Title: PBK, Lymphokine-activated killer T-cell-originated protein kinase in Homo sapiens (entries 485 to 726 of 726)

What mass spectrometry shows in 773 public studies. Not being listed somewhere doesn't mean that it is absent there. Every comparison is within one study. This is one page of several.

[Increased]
• human hTERT-RPE-1 cells synchronised with palbociclib; 15 h (M/early G1) vs 0 h after release from palbociclib arrest: 2.4x (n=2)
• human iPSC-derived NGN2-induced glutamatergic neurons; differentiation time point 10 vs time point 1: 3.9x (n=2)
• H9 human embryonic stem cells differentiating into induced neurons by NGN2 induction; day 1 vs day 0 of neuronal differentiation: 2.3x (n=2)
• H9 human embryonic stem cells differentiating into induced neurons by NGN2 induction; day 2 vs day 0 of neuronal differentiation: 4x (n=2)
• H9 human embryonic stem cells differentiating into induced neurons by NGN2 induction; day 4 vs day 0 of neuronal differentiation: 2.9x (n=2)
• H9 human embryonic stem cells differentiating into induced neurons by NGN2 induction; day 6 vs day 0 of neuronal differentiation: 2.7x (n=2); this study has 3 more such comparisons
• small extracellular vesicles from the supernatant of human iPSC-derived astrocytes; JC polyomavirus infection (day 21) vs mock infection: quantified only in JCPyV D21 (n=4)
• human induced pluripotent stem cells differentiated into keratinocytes in culture; passage 0 vs day 17 of differentiation: 2x (n=5)
• human KOLF2.1J iPSCs differentiated into neurons in culture; day 3 of neuronal differentiation vs undifferentiated iPSCs: 4.3x (n=5)
• human KOLF2.1J iPSCs differentiated into neurons in culture; day 14 of neuronal differentiation vs undifferentiated iPSCs: 6.3x (n=5)
• human NGN3-inducible iPSC-derived neurons (NGN3m line) differentiated in culture; day 1 vs day 0 of doxycycline-induced NGN3 differentiation: 3.4x (n=3)
• human NGN3-inducible iPSC-derived neurons (NGN3m line) differentiated in culture; day 3 vs day 0 of doxycycline-induced NGN3 differentiation: 5.2x (n=3)
• human iPSC-derived (KOLF2.1J) neurons differentiated for 21 days; H1N1 (MOI 5, 5 days) vs mock infection: 1.6x (n=3)
• human K029A melanoma cells; pitavastatin plus GGPP vs pitavastatin alone, in BRAF-inhibitor resistant cells: 1.7x (n=3)
• human KGN granulosa tumor cells; PUM2 siRNA vs non-targeting siRNA: 1.8x (n=3)
• RNA-crosslinked protein interphase (OOPS) from human KU812 cells; RUNX1 depletion vs control: 2.1x (n=3)
• human LNCaP prostate cancer cells vs human RWPE-1 benign prostate epithelial cells; LNCaP prostate cancer cells vs benign RWPE-1 cells, both in MEM: 5.6x (n=3)
• early-stage non-small cell lung cancer tumours; large cell carcinoma vs adenocarcinoma: 1.5x (n=22)
• early-stage non-small cell lung cancer tumours; large cell neuroendocrine carcinoma vs adenocarcinoma: 2.1x (n=10)
• human MDA-MB-231 breast cancer cells; Melbourne Medium vs conventional DMEM, both in 2D culture: 2.2x (n=4)
• human MDA-MB-231 breast cancer cells; actinomycin D (18 h) vs untreated: 1.9x (n=5)
• human MDA-MB-231 breast cancer cells; CX-5461 (18 h) vs untreated: 1.9x (n=5)
• human MDA-MB-231 breast cancer cells vs human MCF-10A breast epithelial cells; MDA-MB-231 triple-negative breast cancer cells vs non-tumorigenic MCF-10A cells: 7.3x (n=9)
• human PC3 prostate cancer cells vs human RWPE-1 benign prostate epithelial cells; PC3 prostate cancer cells vs benign RWPE-1 cells, both in MEM: 3.7x (n=3)
• neurons differentiated from human pluripotent stem cells; fragile X syndrome vs control: 1.8x (n=4)
• human PSN1 pancreatic cancer cells; JNJ-64619178 plus indisulam (96 h) vs DMSO: 1.7x (n=8)
• human induced pluripotent stem cell-derived retinal pigment epithelium monolayers; 48 h after enzymatic dissociation vs undissociated monolayer: 3.9x (n=3)
• human RPE1 cells arrested in G1 with palbociclib; palbociclib alone (enlarged) vs palbociclib plus Torin1 for 6 days: 2.2x (n=3)
• human RPE1 cells arrested in G1 with palbociclib; enlarged cells vs contact-inhibited cells, both in palbociclib for 6 days: 1.9x (n=3)
• human RWPE-1 benign prostate epithelial cells; KSFM vs MEM culture medium in RWPE-1 cells: 2.4x (n=3)
• human pluripotent stem cells differentiating into cerebral organoids; 4 days vs 0 min of differentiation: 1.3x (n=4)
• human pluripotent stem cells differentiating into cerebral organoids; 8 days vs 0 min of differentiation: 1.5x (n=4)
• human U251 glioblastoma cells; 10 µM ALGERNON (72 h) vs untreated: 1.6x (n=3)
• human U251 glioblastoma cells carrying doxycycline-inducible shRNA; DYRK1A knockdown (doxycycline 72 h) vs same cells without doxycycline: 1.5x (n=3)
• human U-2 OS osteosarcoma cells; CPSF6 knockdown vs non-silencing control, both at 32 °C: 2x (n=4)
• human U-2 OS osteosarcoma cells; 32 °C vs 37 °C in non-silencing control cells: 1.5x (n=4)
• human U-2 OS osteosarcoma cells; 32 °C vs 37 °C in CPSF6 knockdown cells: 2.4x (n=4)

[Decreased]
• human 1BR3-hTERT immortalized fibroblasts; 6 Gy irradiation (48 h) vs untreated, in PBRM1 knockout cells: 2.8x (n=2)
• human A375 melanoma cells; vemurafenib (24 h) vs untreated: 2x (n=3)
• human A375 melanoma cells; riboflavin-deficient vs 1 µM riboflavin medium, 144 h: 1.9x (n=5)
• human A431 epidermoid carcinoma cells; gefitinib (48 h) vs untreated, both with control siRNA: 1.5x (n=3)
• human A549 cells; NS1 G184R vs NS1 G184 virus (dsRNA-binding mutant, F103/M106 background): 1.6x (n=6)
• human A549 lung adenocarcinoma cells pre-treated with interferon alpha; RTCB knockout vs non-targeting control, both pre-treated with interferon alpha: 2.2x (n=4)
• human A549 lung adenocarcinoma cells; bleomycin (60 ug/mL, 72 h) vs DMSO control: 3.2x (n=5)
• human A549 lung adenocarcinoma cells; dexamethasone (1 µM, 48 h) vs untreated: 3x (n=4)
• human A549 cells; influenza A virus infection (18 h) vs mock: 1.8x (n=3)
• human A549 lung carcinoma cells; cisplatin vs dimethylformamide vehicle: 2.1x (n=5)
• human A549 lung carcinoma cells; 4 Gy ionizing radiation vs unirradiated, both PRDX6 knockdown: 2.4x (n=3)
• human A549-ACE2 cells; tubercidin vs DMSO, SARS-CoV-2 infected: 1.6x (n=4)
• human A673 Ewing sarcoma cells with doxycycline-inducible EWSR1-FLI1 shRNA; doxycycline-induced EWSR1-FLI1 knockdown vs untreated: 2.1x (n=3)
• differentiated polarized monolayers of human ARPE-19 cells; LPS (24 h) vs untreated: 1.7x (n=3)
• human ASC/TERT1 adipose-derived mesenchymal stem cells carrying an empty vector; osteogenic induction for 14 days vs growth medium (day 0), mock control cells: 3x (n=3)
• human ASC/TERT1 adipose-derived mesenchymal stem cells carrying a control shRNA vector; osteogenic induction for 14 days vs growth medium (day 0), control shRNA cells: 4.7x (n=3)
• human BT474 breast cancer cells; 20 µM E2 vs untreated: 2.8x (n=4)
• human CD4+ T cells infected in vitro with wild-type HIV-1; tazemetostat vs DMSO, wild-type HIV-1 infection: 3x (n=6)
• human CHLA-10 Ewing sarcoma cells with doxycycline-inducible EWSR1-FLI1 shRNA; doxycycline-induced EWSR1-FLI1 knockdown vs untreated: 2x (n=3)
• differentiated epithelial cells of human colon organoids grown in vitro vs stem cells of human colon organoids grown in vitro; differentiated cells vs stem cells: 1.9x (n=3)
• primary human coronary artery endothelial cells cultured for 7 days; 1% O2 vs 20% O2 for 7 days: quantified only in 20% O2 (n=5)
• cultured human cells; covalent PIN1 inhibitor CL41 vs DMSO: 1.4x (n=2)
• cultured human cells; FBL knockdown vs scrambled control, 96 h: 1.9x (n=3)
• cultured human cells; STM METTL3 inhibitor vs DMSO: 1.6x (n=4)
• human neural stem cells differentiated in culture for 14 days vs human neural stem cells in culture; 14 days of differentiation (PBS) vs undifferentiated: 1.9x (n=3)
• human DLD-1 colorectal cancer cells; miR-497-5p mimic vs negative control mimic: 1.5x (n=3)
• FACS-sorted erythroid cells from in vitro differentiation of human CD34+ hematopoietic stem and progenitor cells; orthochromatic stage vs polychromatophilic stage: 1.7x (n=4)
• human EW-1 Ewing sarcoma cells with doxycycline-inducible EWSR1-FLI1 shRNA; doxycycline-induced EWSR1-FLI1 knockdown vs untreated: 1.7x (n=3)
• human EW-22 Ewing sarcoma cells with doxycycline-inducible EWSR1-FLI1 shRNA; doxycycline-induced EWSR1-FLI1 knockdown vs untreated: 3.2x (n=3)
• human EW-3 Ewing sarcoma cells with doxycycline-inducible EWSR1-ERG shRNA; doxycycline-induced EWSR1-ERG knockdown vs untreated: 2.1x (n=3)
• human gingival fibroblasts cultured in vitro; HSV-1 infection 48 h vs 0 h: 1.6x (n=3)
• human gingival fibroblasts cultured in vitro; HSV-1 infection 72 h vs 0 h: 2x (n=3)
• patient-derived GNS166 glioma stem cells; 5 µM DDI199 (48 h) vs untreated: 2.9x (n=3)
• patient-derived GNS166 glioma stem cells cultured as adherent neural stem cell cultures; 5 µM FRB44 vs untreated: 6x (n=4)
• patient-derived GNS166 glioma stem cells cultured as adherent neural stem cell cultures; 5 µM FRB56 vs untreated: 5.8x (n=4)
• human GSC456 glioblastoma stem cells; YRDC knockdown vs control knockdown, both in high threonine medium: 2.2x (n=4)
• human HaCaT keratinocyte cell line; conditioned medium from UVA-irradiated NHEK vs from non-irradiated NHEK: 1.7x (n=7)
• human HAP1 cells; IFNα2a vs untreated, in USP18 knockout: 1.6x (n=3)
• human HCC827 lung adenocarcinoma cells; gefitinib-resistant HCC827/GR vs parental HCC827: 3.8x (n=3)
• human HCCLM3 hepatocellular carcinoma cells; TGFB1 (10 ng/mL, 48 h) vs untreated: 2.1x (n=3)
• human HCT116 colorectal cancer cells; miR-195-5p mimic vs negative control mimic: 1.8x (n=3)
• human HCT116 colorectal cancer cells; miR-497-5p mimic vs negative control mimic: 2.2x (n=3)
• human HFFF-TERT fibroblasts; MG132 (from 2 h after infection) vs no MG132, in vaccinia virus infection at 12 h: 1.4x (n=3)
• human Hs578T breast cancer cells; CD44 siRNA knockdown vs control: 1.6x (n=3)
• human HT29 colorectal cancer cells; PHD2 and GSTP1 double knockout vs control: 2.8x (n=3)
• human hTERT RPE-1 retinal pigment epithelial cells; ionizing radiation-induced senescence vs proliferating cells: 15x (n=4)
• human Huh7 cells; 10 µM DUBTAC A1 (48 h) vs DMSO: 1.8x (n=3)
• human imBMEP-A immortalized bone marrow erythroid progenitor cells; day 7 vs day 0 of differentiation: 90x (n=8)
• NP-40-insoluble fraction of human IMR90 lung fibroblasts; replicative senescent vs proliferative: 1.9x (n=4)
• NP-40-insoluble fraction of human IMR90 lung fibroblasts; replicative senescent vs proliferative, both ATP-supplemented: 1.9x (n=4)
• NP-40-soluble fraction of human IMR90 lung fibroblasts; replicative senescent vs proliferative: 2.4x (n=4)
• NP-40-soluble fraction of human IMR90 lung fibroblasts; replicative senescent vs proliferative, both ATP-supplemented: 2.3x (n=4)
• total lysate of human IMR90 lung fibroblasts; replicative senescent vs proliferative: 2.2x (n=4)
• proliferative early-passage human IMR90 lung fibroblasts; Inflachromene (5 days) vs untreated: 37x (n=3)
• proliferative early-passage human IMR90 lung fibroblasts; serum starvation (0.01% FBS, 1 day) vs complete medium: 11x (n=3)
• proliferative early-passage human IMR90 lung fibroblasts; hydrogen peroxide (2 h, lysed 24 h later) vs untreated: 2.3x (n=3)
• human IMR90 lung fibroblasts; replicative senescence vs proliferative cells: 1.6x (n=4)
• induced hepatocytes differentiated from human iPSCs in culture vs human induced pluripotent stem cells; induced hepatocytes vs iPSCs, both control: quantified only in iPSC control (n=5)
• human iPSC-derived cells carrying doxycycline-inducible NGN2, cultured feeder-free; day 7 of neuronal induction vs undifferentiated iPSCs: 7.7x (n=3)
• human NGN3-inducible iPSC-derived neurons (NGN3m line) differentiated in culture; day 5 vs day 3 of doxycycline-induced NGN3 differentiation: 5.8x (n=3)
• human Ff-I01 iPSCs differentiated into hepatocyte-like cells in 2D culture; day 4 of differentiation vs day 0 iPSCs: 3x (n=2)
• human Ff-I01 iPSCs differentiated into hepatocyte-like cells in 2D culture; day 7 of differentiation vs day 0 iPSCs: 4.2x (n=3)
• human Ff-I01 iPSCs differentiated into hepatocyte-like cells in 2D culture; day 9 of differentiation vs day 0 iPSCs: 3.4x (n=3)
• human Ff-I01 iPSCs differentiated into hepatocyte-like cells in 2D culture; day 11 of differentiation vs day 0 iPSCs: 3.5x (n=3); this study has 3 more such comparisons
• human K029A melanoma cells; pitavastatin (24 h) vs DMSO, in BRAF-inhibitor resistant cells: 1.7x (n=3)
• human K029A melanoma cells; chronic BRAF-inhibitor resistant vs parental, both DMSO-treated: 1.6x (n=3)
• human K562 cells with SNORD127 gene inactivated; PMA vs untreated, in SNORD127-inactivated cells: 3.6x (n=3)
• human K562 cells with SNORD98 gene inactivated; PMA vs untreated, in SNORD98-inactivated cells: 3.2x (n=4)
• human K562 cells with SNORD91A gene inactivated; PMA vs untreated, in SNORD91A-inactivated cells: 4.9x (n=4)
• human K562 chronic myeloid leukemia cells and their imatinib-resistant derivative ImR; imatinib-resistant ImR vs parental K562, both drug-free: 1.6x (n=4)
• human K562 chronic myeloid leukemia cells and their imatinib-resistant derivative ImR; imatinib vs untreated in K562: 1.5x (n=4)
• primary human kidney proximal tubular epithelial cells (hTECs) expanded in culture; TGF-β for 48 h (samples labelled tgfb_1ug) vs untreated: 1.5x (n=3)
• primary human kidney proximal tubular epithelial cells (hTECs) expanded in culture; TGF-β for 48 h (samples labelled tgfb_2ug) vs untreated: 1.4x (n=3)
• immortalized human KM155C25 skeletal muscle satellite cells; differentiation day 1 (24 h) vs proliferating myoblasts (day -1): 2.6x (n=3)
• immortalized human KM155C25 skeletal muscle satellite cells; differentiation day 2 (48 h) vs proliferating myoblasts (day -1): 5.1x (n=3)
• immortalized human KM155C25 skeletal muscle satellite cells; differentiation day 3 (72 h) vs proliferating myoblasts (day -1): 6.2x (n=3)
• immortalized human KM155C25 skeletal muscle satellite cells; differentiation day 4 (96 h) vs proliferating myoblasts (day -1): 6.2x (n=3)
• human LNCaP cells grown in charcoal-stripped serum medium; 10 nM R1881 vs ethanol vehicle: 7.6x (n=3)
• human LNCaP cells; compound T (48 h) vs DMSO: 2.1x (n=3)
• human LUHMES cells differentiated towards neurons in culture; day 15 of differentiation vs day 0, wild type: quantified only in WT day 0 (n=3)
• MM134 human lobular carcinoma cell xenograft tumours grown intraductally in mouse mammary glands; ovariectomy with vehicle vs intact mice with vehicle: 2.5x (n=5)
• human MCF10A cells; TGF-β1 (10 days) vs untreated: 1.7x (n=2)
• human MCF-7 breast cancer cells; FGF4 (24 h) vs control: 1.6x (n=3)
• human MCF7 breast cancer cells; STARD7 shRNA knockdown vs control shRNA: 4.6x (n=3)
• human MDA-MB-231 breast cancer cells; palbociclib (7 days) vs DMSO, in serum-containing medium: 4.7x (n=2)
• human MDA-MB-231 breast cancer cells; palbociclib (7 days) vs DMSO, serum-free medium for the last 24 h: 3.5x (n=3)
• serum-free culture medium of human MDA-MB-231 breast cancer cells; palbociclib (7 days) vs DMSO: 2x (n=3)
• human MDA-MB-231 breast cancer cells; 500 nM HSND80 (24 h) vs DMSO: 1.8x (n=4)
• Mel-167 circulating melanoma tumor cell line with doxycycline-inducible CTTN shRNA; doxycycline-induced CTTN knockdown vs uninduced: 3x (n=3)
• human MHH-ES-1 Ewing sarcoma cells with doxycycline-inducible EWSR1-FLI1 shRNA; doxycycline-induced EWSR1-FLI1 knockdown vs untreated: 4.5x (n=3)
• human MIA PaCa-2 pancreatic cancer cells; JPH203 vs untreated: 1.5x (n=3)
• human MM.1S multiple myeloma cells; palbociclib (24 h) vs DMSO: 1.7x (n=2)
• human MM.1S multiple myeloma cells; YKL-06-102 (24 h) vs DMSO: 1.5x (n=2)
• human MM.1S multiple myeloma cells; E14 (1 µM, 18 h) vs DMSO: 1.6x (n=4)
• human MOLM-14 acute myeloid leukemia cells; 100 nM crenolanib vs DMSO control: 1.7x (n=3)
• human MOLM-14 acute myeloid leukemia cells; crenolanib plus HPI-1 combination vs DMSO control: 2.3x (n=3)
• human MP41 uveal melanoma cells expressing Cas9 with a doxycycline-inducible CDS2 sgRNA; doxycycline-induced CDS2 knockout vs DMSO vehicle: 1.3x (n=3)
• primary human myotubes differentiated in culture from skeletal muscle myoblasts in serum-free medium; IGF1 supplementation vs none, day 7 of differentiation: 1.7x (n=4)
• primary human myotubes differentiated in culture from skeletal muscle myoblasts in serum-free medium; IGF1 supplementation vs none, day 9 of differentiation: 1.7x (n=4)
• primary human myotubes differentiated in culture from skeletal muscle myoblasts in serum-free medium; IGF1 supplementation vs none, day 10 of differentiation: 1.7x (n=4)
• primary human myotubes differentiated in culture from skeletal muscle myoblasts in serum-free medium; day 10 vs day 1 of differentiation, with IGF1: 2.3x (n=4)
• human NB1 neuroblastoma cells; ALKAL2 with lorlatinib vs ALKAL2 alone, 24 h: 1.4x (n=2)
• human NCI-H1944 lung adenocarcinoma cells; IFN-γ (48 h) vs no IFN-γ, both with PTP4A1 siRNA: 1.5x (n=3)
• human OCI-Ly18 diffuse large B cell lymphoma cells; DOT1L inhibitor plus EZH2 inhibitor vs DMSO: 1.9x (n=4)
• human OMM2.5 uveal melanoma cells expressing Cas9 with a doxycycline-inducible CDS2 sgRNA; doxycycline-induced CDS2 knockout vs DMSO vehicle: 2.2x (n=3)
• human high-grade serous ovarian cancer cells; BCL2 inhibitor (72 h) vs DMSO: 2.4x (n=3)
• human high-grade serous ovarian cancer cells; MEK inhibitor (72 h) vs DMSO: 2.2x (n=3)
• human PANC-1 pancreatic cancer cells; RMC-7977 (168 h) vs DMSO: 2x (n=3)
• human PANC-1 pancreatic cancer cells; P3H1 siRNA vs control siRNA: 1.7x (n=3)
• human pancreatic ductal adenocarcinoma cells; sotorasib (3 days) vs DMSO: 1.5x (n=3)
• human pancreatic ductal adenocarcinoma cells; sotorasib (5 days) vs DMSO: 2.1x (n=3)
• pancreatic cells differentiated in vitro from human embryonic stem cell line HUES8; day 59 duct-like organoids vs day 13 pancreatic progenitors: 2.2x (n=3)
• human PaTu-8902 pancreatic cancer cells; 5 uM brequinar (24 h) vs DMSO: 1.3x (n=3)
• human PaTu-8902 pancreatic cancer cells; 500 nM brequinar (7 days) vs DMSO: 1.5x (n=3)
• human PC3 cells; compound T (48 h) vs DMSO: 2.4x (n=3)
• human PC-3 prostate cancer cells; β-boswellic acid (50 µM, 48 h) vs untreated: 3.7x (n=3)
• human POE Ewing sarcoma cells with doxycycline-inducible EWSR1-FLI1 shRNA; doxycycline-induced EWSR1-FLI1 knockdown vs untreated: 2.1x (n=3)
• human RC-K8 lymphoma cell clones; ZNF217 knockout vs wild type: 2.3x (n=4)
• human ReNcell neural stem cells differentiated into neurons; day 3 vs day 0 of neuronal induction, 2D culture: 8.3x (n=2)
• human ReNcell neural stem cells differentiated into neurons; day 8 vs day 0 of neuronal induction, 2D culture: 7x (n=2)
• human ReNcell neural stem cells differentiated into neurons; day 18 vs day 0 of neuronal induction, 2D culture: 2.8x (n=2)
• human ReNcell neural stem cells differentiated into neurons; day 3 vs day 0 of neuronal induction, 3D culture: 2.2x (n=2); this study has 2 more such comparisons
• human RH-1 Ewing sarcoma cells with doxycycline-inducible EWSR1-FLI1 shRNA; doxycycline-induced EWSR1-FLI1 knockdown vs untreated: 1.6x (n=3)
• human RKO colorectal cancer cells; miR-195-5p mimic vs negative control mimic: 1.6x (n=3)
• human RKO colorectal cancer cells; miR-497-5p mimic vs negative control mimic: 1.7x (n=3)
• human SH-SY5Y neuroblastoma cells; retinoic acid (7 days) vs vehicle: quantified only in vehicle 7 d (n=3)
• human SH-SY5Y neuroblastoma cells; differentiated vs undifferentiated, wild type: 1.8x (n=3)
• human SH-SY5Y neuroblastoma cells; FT671 vs DMSO, undifferentiated: 1.5x (n=3)
• human SH-SY5Y neuroblastoma cells; retinoic acid then retinoic acid plus TPA in 10% FBS for 6 days vs undifferentiated: 3.3x (n=3)
• human SH-SY5Y neuroblastoma cells; retinoic acid then retinoic acid plus TPA in 3% FBS for 6 days vs undifferentiated: 1.8x (n=3)
• human SH-SY5Y neuroblastoma cells; differentiation for 10 days vs undifferentiated, wild type: 17x (n=3)
• human SKBR3 cells; 10-fold excess cysteine vs complete medium (24 h): 1.8x (n=3)
• human SK-ES-1 Ewing sarcoma cells with doxycycline-inducible EWSR1-FLI1 shRNA; doxycycline-induced EWSR1-FLI1 knockdown vs untreated: 2.3x (n=3)
• patient-derived SU-DIPGXIII diffuse midline glioma cells; FB23-2 (8 µM, 24 h) vs DMSO: 5.9x (n=3)
• human SW1222 colorectal cancer cells; hypoxia vs normoxia, both at pH 6.4: 2.1x (n=3)
• human SW1222 colorectal cancer cells; acidic pH 6.4 vs pH 7.4, both in hypoxia: 1.9x (n=3)
• human SW480 colorectal cancer cells; miR-497-5p mimic vs negative control mimic: 1.6x (n=3)
• human SW620 colorectal adenocarcinoma cells vs human SW480 colorectal adenocarcinoma cells; SW620 vs SW480 cells: 1.9x (n=3)
• human SW620 colorectal adenocarcinoma cells; Pladienolide B (1.5 nM, 48 h) vs untreated: 1.4x (n=3)
• PMA-differentiated human THP-1 macrophages vs human THP-1 cells; PMA-differentiated M0 macrophages vs undifferentiated THP-1 monocytes: quantified only in THP-1 monocytes (n=3)
• human U2OS osteosarcoma cells; Nutlin-3a (24 h) vs DMSO, in parental cells: 2x (n=10)
• human U2OS osteosarcoma cells; Nutlin-3a (24 h) vs DMSO, in RFX7 knock-out cells: 1.8x (n=10)
• human UM-Chor1 chordoma cells expressing Cas9; TBXT-inhibiting DARPin D4 vs control DARPin E3_5, both with non-targeting sgRNA: 2.9x (n=3)
• human UM-Chor1 chordoma cells expressing Cas9; TBXT-inhibiting DARPin D4 vs control DARPin E3_5, both with IGFBP3 knockout: 3.4x (n=3)
• human VCaP prostate cancer cells after 2 days in hormone-deprived medium; 1 nM R1881 for 28 h vs DMSO: 1.5x (n=3)
• human VL-17A cells (HepG2 derivative overexpressing alcohol dehydrogenase and CYP2E1); 100 mM ethanol for 48 h vs untreated: 2.2x (n=5)
• human WERI-RB1 retinoblastoma cells; etoposide-resistant WERI-ETOR vs parental WERI-RB1: 2.2x (n=5)
• human WI-38 fibroblast cells; aging vs control: 9x

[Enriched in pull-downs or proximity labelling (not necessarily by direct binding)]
• pull-downs with recombinant K57A-Rlig1 from lysates of human HEK293 Rlig1-knockout cells vs pull-downs with beads alone from lysates of human HEK293 Rlig1-knockout cells; K57A-Rlig1 pull-down vs bead control, menadione-treated cells: 3x (n=3)
• anti-FLAG pull-downs from human HEK293T cells; FLAG-USP19 pull-down vs FLAG-MXRA8 pull-down: quantified only in USP19 bait (n=4)
• XO44 probe pull-downs from human MV4-11 cells; XO44 probe vs no-probe vehicle: quantified only in Probe only (n=2)
• streptavidin pull-downs from human SH-SY5Y cells stably expressing myc-APEX2-CCNF; APEX2-CCNF biotinylation with biotin-phenol vs without biotin-phenol: quantified only in with biotin-phenol (n=3)
• streptavidin pull-downs from human U2OS Flp-In T-REx cells expressing TurboID fusions, induced with tetracycline for 24 h; TurboID-Δ133p53α pull-down vs TurboID alone: quantified only in Δ133p53α (n=3)
• streptavidin pull-downs from human U2OS Flp-In T-REx cells expressing TurboID fusions, induced with tetracycline for 24 h; TurboID-Δ40p53α pull-down vs TurboID alone: quantified only in Δ40p53α (n=3)

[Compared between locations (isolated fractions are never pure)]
• Homo sapiens cultured cells; nucleus vs cytoplasm in mock-infected cells: 16x lower (n=4)
• Homo sapiens; fibroblasts vs iPSCs: 3.8x higher (n=3)
• Homo sapiens; foreskin fibroblasts vs H9 embryonic stem cells: 1.9x higher (n=3)
• Homo sapiens; foreskin fibroblasts vs HS980 embryonic stem cells: 2x higher (n=3)
• Homo sapiens HEK293F cells; nuclear fraction vs cytoplasmic fraction: 1.7x lower (n=4)
• human HEK293T cells expressing cleavable epitope-tagged SEC61b; microsomes vs cell lysate: 1.7x lower (n=3)
• Homo sapiens; HepG2 cells vs PH5CH hepatocytes: 4.4x lower (n=3)
• Homo sapiens; hiPS cells vs HEK293 cells, both carrying inducible KRAB-dCas9: 4.3x lower (n=3)
• Homo sapiens; KURAMOCHI vs NIHOVCAR3 cells: 1.6x lower (n=6)
• extracellular vesicles from human MDA-MB-231 breast cancer cells; MoVes vs small EVs: 1.7x higher (n=3)
• human neural stem cells; nucleus vs whole cell input: 4x lower (n=4)
• human neural stem cells; nucleus vs cytosol: 5.2x lower (n=4)
• Homo sapiens; hSYN1::dTomato+ neurons vs SOX2::EGFP+ progenitors at day 40: 3.7x lower (n=3)
• Homo sapiens; hSYN1::dTomato+ neurons vs SOX2::EGFP+ progenitors at day 60: 3.3x lower (n=3)
• Homo sapiens; hSYN1::dTomato+ neurons vs SOX2::EGFP+ progenitors at day 90: 4.5x lower (n=3)
• Homo sapiens; hSYN1::dTomato+ neurons vs SOX2::EGFP+ progenitors at day 120: 4.8x lower (n=3)
• Homo sapiens; PC3 vs 22RV1 cells, both vehicle controls in full medium: 1.9x lower (n=2)
• Homo sapiens; RKO cells vs iPSCs: 7.1x higher (n=3)

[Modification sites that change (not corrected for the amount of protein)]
• K12 acetylation (Q96KB5): human HAP1 cells; MS-275 (3 µM, 24 h) vs untreated: 1.5x higher (n=3)
• K12 acetylation (Q96KB5): human HAP1 cells; HDAC3 knockout with catalytically inactive HDAC3 vs wild type: 2.2x lower (n=3)
• K155 acetylation (Q96KB5): human HAP1 cells; HDAC3 knockout with catalytically inactive HDAC3 vs wild type: 2.3x lower (n=3)
• K161 acetylation (Q96KB5): human HAP1 cells; HDAC3 knockout with catalytically inactive HDAC3 vs wild type: 1.9x lower (n=3)
• K64 acetylation (Q96KB5): human HAP1 cells; HDAC3 knockout with catalytically inactive HDAC3 vs wild type: 1.7x lower (n=3)
• K65 acetylation (Q96KB5): human HAP1 cells; MS-275 (3 µM, 24 h) vs untreated: 1.3x higher (n=3)
• S110 phosphorylation (Q96KB5): human retinal pigment epithelial cells; okadaic acid vs untreated: 2.6x higher (n=3)
• S19 phosphorylation (Q96KB5): human cardiac myocytes (HCM) in culture; 10% serum (10 min) vs untreated: 3.5x lower (n=4)
• S19 phosphorylation (Q96KB5): human hepatocellular carcinoma cells, phosphopeptide-enriched; glucagon vs vehicle: quantified only in glucagon (n=4)
• S19 phosphorylation (Q96KB5): human ML-1 cells; 10% serum (10 min) vs untreated: 4.7x higher (n=4)
• S32 phosphorylation (Q96KB5): human BL-2 Burkitt lymphoma cells; 30 min anti-IgM stimulation vs unstimulated, both with DMSO solvent: 2x lower (n=2)
• S32 phosphorylation (Q96KB5): human DLD-1 cells; 10% serum (10 min) vs untreated: 140x higher (n=4)
• S32 phosphorylation (Q96KB5): human foreskin fibroblast HFF-1 cells; monkeypox virus infection (12 h) vs mock: 2.7x lower (n=5)
• S32 phosphorylation (Q96KB5): human U251 glioblastoma cells; 10 µM ALGERNON (72 h) vs untreated: 2.4x higher (n=4)
• S5 phosphorylation (Q96KB5): human BL-2 Burkitt lymphoma cells; 30 min anti-IgM stimulation vs unstimulated, both with DMSO solvent: 2.3x lower (n=2)
• S59 phosphorylation (Q96KB5): human BL-2 Burkitt lymphoma cells; 30 min anti-IgM stimulation vs unstimulated, both with DMSO solvent: 3.5x lower (n=2)
• S59 phosphorylation (Q96KB5): human MIA PaCa-2 pancreatic cancer cells; MRTX1257 (24 h) vs DMSO: 2.2x lower (n=4)
• S59 phosphorylation (Q96KB5): human PANC-1 pancreatic carcinoma cells; vvDD-IL2 vaccinia virus infection vs mock: 1.8x lower (n=4)
• S59 phosphorylation (Q96KB5): human RPE1 epithelial cells; DYRK1B-SFB overexpression (doxycycline, 36 h) vs DYRK1B control line: 8.5x lower (n=2)
• S59 phosphorylation (Q96KB5): human RPE-1 retinal pigment epithelial cells; DYRK1A(WT)-SFB overexpression vs parental: 3.1x lower (n=4)
• S59 phosphorylation (Q96KB5): human RPE-1 retinal pigment epithelial cells; kinase-dead DYRK1A(K188R)-SFB vs wild-type DYRK1A-SFB overexpression: 4x higher (n=4)
• S59 phosphorylation (Q96KB5): human SW-480 colorectal adenocarcinoma cells; LB-100 (4 µM, 12 h) vs untreated: 6.8x higher (n=4)
• S59 phosphorylation (Q96KB5): human SW837 colorectal cancer cells; MRTX1257 (24 h) vs DMSO: 1.3x lower (n=4)
• S59 phosphorylation (Q96KB5): human SW837 colorectal cancer cells; MRTX1257 (72 h) vs DMSO: 2.3x lower (n=4)
• T24 phosphorylation (Q96KB5): human DLD-1 cells; 10% serum (10 min) vs untreated: 140x higher (n=4)
• T24 phosphorylation (Q96KB5): human foreskin fibroblast HFF-1 cells; monkeypox virus infection (12 h) vs mock: quantified only in mock 12 h (n=5)
• T24 phosphorylation (Q96KB5): human PANC-1 pancreatic carcinoma cells; vvDD-IL2 vaccinia virus infection vs mock: 1.8x lower (n=4)
• T24 phosphorylation (Q96KB5): human U251 glioblastoma cells; 10 µM ALGERNON (72 h) vs untreated: 3x higher (n=4)
• T9 phosphorylation (Q96KB5): human BL-2 Burkitt lymphoma cells; 30 min anti-IgM stimulation vs unstimulated, both with DMSO solvent: 2.9x lower (n=2)
• T9 phosphorylation (Q96KB5): human HCT116 cells; Salmonella infection (30 min) vs uninfected: 1.8x lower (n=3)
• T9 phosphorylation (Q96KB5): human HMEC-1 microvascular endothelial cells; cardiac progenitor cell EVs (30 min) vs PBS: 1.6x lower (n=3)
• T9 phosphorylation (Q96KB5): human PANC-1 pancreatic carcinoma cells; vvDD-IL2 vaccinia virus infection vs mock: 1.5x lower (n=4)
• T9 phosphorylation (Q96KB5): human SW-480 colorectal adenocarcinoma cells; LB-100 (4 µM, 12 h) vs untreated: 5.3x higher (n=4)